Rattus norvegicus Selenon – Selenoprotein N

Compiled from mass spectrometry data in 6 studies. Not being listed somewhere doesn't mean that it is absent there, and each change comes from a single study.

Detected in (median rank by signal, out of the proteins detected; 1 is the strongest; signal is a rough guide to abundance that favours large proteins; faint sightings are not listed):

* heart primordium | no. 4000 of 7200 (1 study)
* primitive heart tube | no. 4000 of 7100 (1 study)
* heart | no. 3900 of 6700 (1 study)
* bone marrow mesenchymal stromal cells | no. 4100 of 7300 (1 study)
* right atrium | no. 3700 of 5700 (1 study)
* left atrium | no. 3900 of 5600 (1 study)
* INS-1E cells | no. 5500 of 10000 (1 study)
* neurointermediate lobe of pituitary | no. 5300 of 7800 (1 study)

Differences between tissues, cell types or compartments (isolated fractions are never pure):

* Rattus norvegicus INS-1E cells; membrane fraction vs total lysate: 1.5× higher (n=3)